sacP – PTS system sucrose-specific EIIBC component in Bacillus subtilis [P05306]

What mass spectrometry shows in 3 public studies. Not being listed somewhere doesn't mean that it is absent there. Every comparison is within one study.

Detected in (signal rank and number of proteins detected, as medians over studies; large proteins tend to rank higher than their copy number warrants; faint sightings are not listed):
- cultured cells [#670 of 1700 (2 studies, 280 to 1100)]
- pellicle biofilm [#1700 of 2500 (1 study)]

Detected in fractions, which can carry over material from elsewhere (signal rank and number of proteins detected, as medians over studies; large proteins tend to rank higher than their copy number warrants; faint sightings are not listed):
- cultured cells, soluble fraction [#360 of 1700 (1 study)]

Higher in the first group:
- 3% ethanol (60 min) vs untreated, in stressosome deletion strain [Bacillus subtilis PY79 cells with clean deletion of rsbRA-rsbS and all other stressosome components]: 2.3-fold (n=3)